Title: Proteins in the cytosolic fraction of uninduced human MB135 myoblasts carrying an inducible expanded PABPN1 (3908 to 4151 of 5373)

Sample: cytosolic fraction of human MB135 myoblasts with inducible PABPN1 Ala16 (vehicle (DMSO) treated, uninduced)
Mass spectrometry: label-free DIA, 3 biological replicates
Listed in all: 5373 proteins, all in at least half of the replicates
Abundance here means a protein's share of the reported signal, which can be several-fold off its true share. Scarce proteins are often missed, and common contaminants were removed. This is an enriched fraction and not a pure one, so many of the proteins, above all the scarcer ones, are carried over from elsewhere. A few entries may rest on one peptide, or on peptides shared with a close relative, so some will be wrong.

3908. BUD31 – Protein BUD31 homolog	14 ppm
3909. UBE2L6 – Ubiquitin/ISG15-conjugating enzyme E2 L6	14 ppm
3910. MEF2C/MEF2D – Myocyte-specific enhancer factor 2C	14 ppm
3911. POLR2G – DNA-directed RNA polymerase II subunit RPB7	14 ppm
3912. CHCHD1 – Small ribosomal subunit protein mS37	14 ppm
3913. ANKHD1 – Ankyrin repeat and KH domain-containing protein 1	14 ppm
3914. BMP2K – BMP-2-inducible protein kinase	14 ppm
3915. TMEM222 – Transmembrane protein 222	14 ppm
3916. ERCC4 – DNA repair endonuclease XPF	14 ppm
3917. HAUS5 – HAUS augmin-like complex subunit 5	14 ppm
3918. RIPOR1 – Rho family-interacting cell polarization regulator 1	14 ppm
3919. TXNDC9 – Thioredoxin domain-containing protein 9	14 ppm
3920. SPECC1L – Cytospin-A	14 ppm
3921. TRAPPC11 – Trafficking protein particle complex subunit 11	14 ppm
3922. TPST1 – Protein-tyrosine sulfotransferase 1	14 ppm
3923. TNRC6B – Trinucleotide repeat-containing gene 6B protein	14 ppm
3924. COG8 – Conserved oligomeric Golgi complex subunit 8	14 ppm
3925. RILPL1 – RILP-like protein 1	14 ppm
3926. DNMBP – Dynamin-binding protein	14 ppm
3927. CKMT1A/CKMT2 – Creatine kinase U-type, mitochondrial	14 ppm
3928. PARS2 – Probable proline--tRNA ligase, mitochondrial	14 ppm
3929. RP2 – Protein XRP2	14 ppm
3930. WDFY3 – WD repeat and FYVE domain-containing protein 3	14 ppm
3931. TAB2 – TGF-beta-activated kinase 1 and MAP3K7-binding protein 2	14 ppm
3932. PREPL – Prolyl endopeptidase-like	14 ppm
3933. NEIL2 – Endonuclease 8-like 2	14 ppm
3934. PPP2R5B – Serine/threonine-protein phosphatase 2A 56 kDa regulatory subunit beta isoform	14 ppm
3935. TSC22D2 – TSC22 domain family protein 2	14 ppm
3936. CDH11 – Cadherin-11	14 ppm
3937. CAMK2G – Calcium/calmodulin-dependent protein kinase type II subunit gamma	14 ppm
3938. ANKZF1 – tRNA endonuclease ANKZF1	14 ppm
3939. FNBP1L – Formin-binding protein 1-like	14 ppm
3940. GFM2 – Ribosome-releasing factor 2, mitochondrial	14 ppm
3941. EXOSC5 – Exosome complex component RRP46	14 ppm
3942. KANK1 – KN motif and ankyrin repeat domain-containing protein 1	14 ppm
3943. SBF1 – Myotubularin-related protein 5	14 ppm
3944. MTMR2 – Phosphatidylinositol-3,5-bisphosphate 3-phosphatase MTMR2	14 ppm
3945. FASTKD5 – FAST kinase domain-containing protein 5, mitochondrial	14 ppm
3946. PM20D2 – Xaa-Arg dipeptidase	14 ppm
3947. SMARCA5 – SWI/SNF-related matrix-associated actin-dependent regulator of chromatin subfamily A member 5	14 ppm
3948. GNAI1 – Guanine nucleotide-binding protein G(i) subunit alpha-1	14 ppm
3949. EDEM3 – ER degradation-enhancing alpha-mannosidase-like protein 3	14 ppm
3950. PTGDS – Prostaglandin-H2 D-isomerase	13 ppm
3951. ARFGEF1 – Brefeldin A-inhibited guanine nucleotide-exchange protein 1	13 ppm
3952. ATP6AP2 – Renin receptor	13 ppm
3953. XAB2 – Pre-mRNA-splicing factor SYF1	13 ppm
3954. ELP4 – Elongator complex protein 4	13 ppm
3955. PRKCD – Protein kinase C delta type	13 ppm
3956. FCHO2 – F-BAR domain only protein 2	13 ppm
3957. POLDIP3 – Polymerase delta-interacting protein 3	13 ppm
3958. PTPN2 – Tyrosine-protein phosphatase non-receptor type 2	13 ppm
3959. DLGAP5 – Disks large-associated protein 5	13 ppm
3960. RAB24 – Ras-related protein Rab-24	13 ppm
3961. POFUT1 – GDP-fucose protein O-fucosyltransferase 1	13 ppm
3962. SIRT3 – NAD-dependent protein deacetylase sirtuin-3, mitochondrial	13 ppm
3963. OLFML2B – Olfactomedin-like protein 2B	13 ppm
3964. DLGAP4 – Disks large-associated protein 4	13 ppm
3965. BRD4 – Bromodomain-containing protein 4	13 ppm, seen in 2 of 3
3966. FLCN – Folliculin	13 ppm
3967. GLMN – Glomulin	13 ppm
3968. MYL4 – Myosin light chain 4	13 ppm
3969. AAAS – Aladin	13 ppm
3970. SPDL1 – Protein Spindly	13 ppm
3971. LMF1 – Lipase maturation factor 1	13 ppm
3972. FRG1 – Protein FRG1	13 ppm
3973. GTF3C2 – General transcription factor 3C polypeptide 2	13 ppm
3974. XIAP – E3 ubiquitin-protein ligase XIAP	13 ppm
3975. ARHGAP5 – Rho GTPase-activating protein 5	13 ppm
3976. STX18 – Syntaxin-18	13 ppm
3977. PAM16 – Mitochondrial import inner membrane translocase subunit TIM16	13 ppm
3978. TMEM184C – Transmembrane protein 184C	13 ppm
3979. SNX8 – Sorting nexin-8	13 ppm
3980. MINDY3 – Ubiquitin carboxyl-terminal hydrolase MINDY-3	13 ppm
3981. ITPR1 – Inositol 1,4,5-trisphosphate-gated calcium channel ITPR1	13 ppm
3982. CC2D1B – Coiled-coil and C2 domain-containing protein 1B	13 ppm
3983. PNN – Pinin	13 ppm, seen in 2 of 3
3984. LZTS1 – Leucine zipper putative tumor suppressor 1	13 ppm
3985. STS – Steryl-sulfatase	13 ppm
3986. BORCS6 – BLOC-1-related complex subunit 6	13 ppm
3987. METTL1 – tRNA (guanine-N(7)-)-methyltransferase	13 ppm
3988. PPIL2 – RING-type E3 ubiquitin-protein ligase PPIL2	13 ppm
3989. HS2ST1 – Heparan sulfate 2-O-sulfotransferase 1	13 ppm
3990. COG3 – Conserved oligomeric Golgi complex subunit 3	13 ppm
3991. BCL10 – B-cell lymphoma/leukemia 10	13 ppm
3992. ARHGAP10 – Rho GTPase-activating protein 10	13 ppm
3993. COMMD8 – COMM domain-containing protein 8	13 ppm
3994. NMD3 – 60S ribosomal export protein NMD3	13 ppm
3995. RNF13 – E3 ubiquitin-protein ligase RNF13	13 ppm
3996. RFC1 – Replication factor C subunit 1	13 ppm
3997. LPCAT2 – Lysophosphatidylcholine acyltransferase 2	13 ppm
3998. RCSD1 – CapZ-interacting protein	13 ppm
3999. TANK – TRAF family member-associated NF-kappa-B activator	13 ppm
4000. MLIP – Muscular LMNA-interacting protein	13 ppm
4001. TMEM168 – Transmembrane protein 168	13 ppm
4002. PAK4 – Serine/threonine-protein kinase PAK 4	13 ppm
4003. PBX2 – Pre-B-cell leukemia transcription factor 2	13 ppm
4004. ELOA – Elongin-A	13 ppm
4005. ARAP1 – Arf-GAP with Rho-GAP domain, ANK repeat and PH domain-containing protein 1	13 ppm
4006. MZT2B – Mitotic-spindle organizing protein 2B	13 ppm
4007. MYCBP2 – E3 ubiquitin-protein ligase MYCBP2	13 ppm
4008. CHUK – Inhibitor of nuclear factor kappa-B kinase subunit alpha	13 ppm
4009. KIF4A – Chromosome-associated kinesin KIF4A	13 ppm
4010. GMDS – GDP-mannose 4,6 dehydratase	13 ppm
4011. CDC40 – Pre-mRNA-processing factor 17	13 ppm
4012. STX16 – Syntaxin-16	13 ppm
4013. GOLM1 – Golgi membrane protein 1	13 ppm
4014. PEX16 – Peroxisomal membrane protein PEX16	13 ppm
4015. SLC39A6 – Zinc transporter ZIP6	13 ppm
4016. HSF1 – Heat shock factor protein 1	13 ppm
4017. HAUS6 – HAUS augmin-like complex subunit 6	13 ppm
4018. ACSF3 – Malonate--CoA ligase ACSF3, mitochondrial	13 ppm
4019. VAV2 – Guanine nucleotide exchange factor VAV2	13 ppm
4020. ASCC1 – Activating signal cointegrator 1 complex subunit 1	13 ppm
4021. CCDC25 – Coiled-coil domain-containing protein 25	13 ppm
4022. RPIA – Ribose-5-phosphate isomerase	13 ppm
4023. RRAGB/RRAGA – Ras-related GTP-binding protein B	13 ppm
4024. BNIP2 – BCL2/adenovirus E1B 19 kDa protein-interacting protein 2	13 ppm
4025. CENPA – Histone H3-like centromeric protein A	13 ppm
4026. AGL – Glycogen debranching enzyme	13 ppm
4027. LDB3 – LIM domain-binding protein 3	13 ppm
4028. EP300/CREBBP – Histone acetyltransferase p300	13 ppm
4029. KTI12 – Protein KTI12 homolog	13 ppm
4030. TPMT – Thiopurine S-methyltransferase	13 ppm
4031. EPHB4 – Ephrin type-B receptor 4	13 ppm
4032. HIF1AN – Hypoxia-inducible factor 1-alpha inhibitor	13 ppm
4033. TXNL4A – Thioredoxin-like protein 4A	13 ppm
4034. PSRC1 – Proline/serine-rich coiled-coil protein 1	13 ppm
4035. RBMX2 – RNA-binding motif protein, X-linked 2	13 ppm
4036. EBAG9 – Receptor-binding cancer antigen expressed on SiSo cells	13 ppm
4037. IVNS1ABP – Influenza virus NS1A-binding protein	13 ppm
4038. ITSN2 – Intersectin-2	13 ppm
4039. CCNK – Cyclin-K	13 ppm
4040. SNX15 – Sorting nexin-15	13 ppm
4041. OXR1 – Oxidation resistance protein 1	13 ppm
4042. COQ8A – Atypical kinase COQ8A, mitochondrial	13 ppm
4043. STAMBP – STAM-binding protein	13 ppm
4044. SERPINE2 – Glia-derived nexin	13 ppm
4045. BCAS2 – Pre-mRNA-splicing factor SPF27	13 ppm
4046. ARHGAP12 – Rho GTPase-activating protein 12	13 ppm
4047. SLC35A2 – UDP-galactose translocator	13 ppm
4048. AGAP3/AGAP1 – Arf-GAP with GTPase, ANK repeat and PH domain-containing protein 3	13 ppm
4049. EEF2K – Eukaryotic elongation factor 2 kinase	13 ppm
4050. TRAPPC9 – Trafficking protein particle complex subunit 9	13 ppm
4051. MRPL16 – Large ribosomal subunit protein uL16m	13 ppm
4052. ALDH2 – Aldehyde dehydrogenase, mitochondrial	13 ppm
4053. CCDC43 – Coiled-coil domain-containing protein 43	13 ppm
4054. ITGBL1 – Integrin beta-like protein 1	13 ppm
4055. RING1 – E3 ubiquitin-protein ligase RING1	13 ppm, seen in 2 of 3
4056. SLC12A9 – Solute carrier family 12 member 9	13 ppm
4057. RAD50 – DNA repair protein RAD50	13 ppm
4058. CHERP – Calcium homeostasis endoplasmic reticulum protein	13 ppm
4059. SMG8 – Nonsense-mediated mRNA decay factor SMG8	13 ppm
4060. TIMM10 – Mitochondrial import inner membrane translocase subunit Tim10	13 ppm
4061. RAB22A – Ras-related protein Rab-22A	13 ppm
4062. BLM – RecQ-like DNA helicase BLM	13 ppm
4063. WDR48 – WD repeat-containing protein 48	12 ppm
4064. SLC17A5 – Sialin	12 ppm
4065. ARMT1 – Damage-control phosphatase ARMT1	12 ppm
4066. GTF2E1 – General transcription factor IIE subunit 1	12 ppm
4067. FBLL1 – RNA 2'-O-methyltransferase FBLL1	12 ppm, seen in 2 of 3
4068. TPRKB – EKC/KEOPS complex subunit TPRKB	12 ppm
4069. CDC16 – Cell division cycle protein 16 homolog	12 ppm
4070. BUD23 – 18S rRNA (guanine-N(7))-methyltransferase	12 ppm
4071. EIF4E2 – Eukaryotic translation initiation factor 4E type 2	12 ppm
4072. MTA1 – Metastasis-associated protein MTA1	12 ppm
4073. HSD17B8 – (3R)-3-hydroxyacyl-CoA dehydrogenase	12 ppm
4074. ZC3H14 – Zinc finger CCCH domain-containing protein 14	12 ppm
4075. PPT2 – Lysosomal thioesterase PPT2	12 ppm
4076. SMPD4 – Sphingomyelin phosphodiesterase 4	12 ppm
4077. PTPRK – Receptor-type tyrosine-protein phosphatase kappa	12 ppm
4078. APH1B – Gamma-secretase subunit APH-1B	12 ppm
4079. SH2B1 – SH2B adapter protein 1	12 ppm
4080. LEPROTL1 – Leptin receptor overlapping transcript-like 1	12 ppm
4081. DDHD2 – Triacylglycerol hydrolase DDHD2	12 ppm
4082. TRAPPC12 – Trafficking protein particle complex subunit 12	12 ppm
4083. FHOD1 – FH1/FH2 domain-containing protein 1	12 ppm
4084. ZFR – Zinc finger RNA-binding protein	12 ppm
4085. TRMT11 – tRNA (guanine(10)-N(2))-methyltransferase TRMT11	12 ppm
4086. CHTF18 – Chromosome transmission fidelity protein 18 homolog	12 ppm
4087. USP39 – Ubiquitin carboxyl-terminal hydrolase 39	12 ppm
4088. ZDHHC17 – Palmitoyltransferase ZDHHC17	12 ppm
4089. RIGI – Antiviral innate immune response receptor RIG-I	12 ppm
4090. LIG3 – DNA ligase 3	12 ppm
4091. KIF3B – Kinesin-like protein KIF3B	12 ppm
4092. PTP4A2 – Protein tyrosine phosphatase type IVA 2	12 ppm
4093. IBA57 – Iron-sulfur cluster assembly factor IBA57, mitochondrial	12 ppm
4094. NUP58 – Nucleoporin p58/p45	12 ppm
4095. SIX4 – Homeobox protein SIX4	12 ppm
4096. CUSTOS – Protein CUSTOS	12 ppm
4097. STARD3NL – STARD3 N-terminal-like protein	12 ppm
4098. FBXL18 – F-box/LRR-repeat protein 18	12 ppm
4099. POMGNT2 – Protein O-linked-mannose beta-1,4-N-acetylglucosaminyltransferase 2	12 ppm
4100. NUDT4 – Diphosphoinositol polyphosphate phosphohydrolase 2	12 ppm, seen in 2 of 3
4101. FBN1 – Fibrillin-1	12 ppm
4102. DNAJB14 – DnaJ homolog subfamily B member 14	12 ppm
4103. PLSCR3 – Phospholipid scramblase 3	12 ppm
4104. ARMC6 – Armadillo repeat-containing protein 6	12 ppm
4105. MT2A – Metallothionein-2	12 ppm
4106. CALCOCO1 – Calcium-binding and coiled-coil domain-containing protein 1	12 ppm
4107. SLC38A2 – Sodium-coupled neutral amino acid symporter 2	12 ppm
4108. GALT – Galactose-1-phosphate uridylyltransferase	12 ppm
4109. UBR3 – E3 ubiquitin-protein ligase UBR3	12 ppm
4110. VMA22 – Vacuolar ATPase assembly protein VMA22	12 ppm
4111. TGFBRAP1 – Transforming growth factor-beta receptor-associated protein 1	12 ppm
4112. RCC1L – RCC1-like G exchanging factor-like protein	12 ppm
4113. REPS1 – RalBP1-associated Eps domain-containing protein 1	12 ppm
4114. NF1 – Neurofibromin	12 ppm
4115. MFN1 – Mitofusin-1	12 ppm
4116. UBE2C – Ubiquitin-conjugating enzyme E2 C	12 ppm
4117. MTX2 – Metaxin-2	12 ppm
4118. CEP43 – Centrosomal protein 43	12 ppm
4119. TAPBPL – Tapasin-related protein	12 ppm
4120. MYO10 – Unconventional myosin-X	12 ppm
4121. KDELR3 – ER lumen protein-retaining receptor 3	12 ppm
4122. RASAL2 – Ras GTPase-activating protein nGAP	12 ppm
4123. LTV1 – Protein LTV1 homolog	12 ppm
4124. NCS1 – Neuronal calcium sensor 1	12 ppm
4125. SMAD4 – Mothers against decapentaplegic homolog 4	12 ppm
4126. USP12/USP46 – Ubiquitin carboxyl-terminal hydrolase 12	12 ppm
4127. EHD3 – EH domain-containing protein 3	12 ppm
4128. GGPS1 – Geranylgeranyl pyrophosphate synthase	12 ppm
4129. CRBN – Protein cereblon	12 ppm
4130. TFB1M – Dimethyladenosine transferase 1, mitochondrial	12 ppm
4131. CDC27 – Cell division cycle protein 27 homolog	12 ppm
4132. MOSPD2 – Motile sperm domain-containing protein 2	12 ppm
4133. GPN1 – GPN-loop GTPase 1	12 ppm
4134. NFXL1 – NF-X1-type zinc finger protein NFXL1	12 ppm
4135. SLC35A4 – SLC35A4 upstream open reading frame protein	12 ppm
4136. TXLNG – Gamma-taxilin	12 ppm
4137. DDB2 – DNA damage-binding protein 2	12 ppm
4138. DCUN1D3 – DCN1-like protein 3	12 ppm
4139. NOP58 – Nucleolar protein 58	12 ppm
4140. MRPL14 – Large ribosomal subunit protein uL14m	12 ppm
4141. MRPL21 – Large ribosomal subunit protein bL21m	12 ppm
4142. RPRD1A – Regulation of nuclear pre-mRNA domain-containing protein 1A	12 ppm
4143. RNF14 – E3 ubiquitin-protein ligase RNF14	12 ppm
4144. TGFBR2 – TGF-beta receptor type-2	12 ppm
4145. PHF5A – PHD finger-like domain-containing protein 5A	12 ppm
4146. FZD7 – Frizzled-7	12 ppm
4147. WIPI2 – WD repeat domain phosphoinositide-interacting protein 2	12 ppm
4148. INPP5K – Inositol polyphosphate 5-phosphatase K	12 ppm
4149. PLEKHA2 – Pleckstrin homology domain-containing family A member 2	12 ppm
4150. IDI1 – Isopentenyl-diphosphate Delta-isomerase 1	12 ppm
4151. TUBB1 – Tubulin beta-1 chain	12 ppm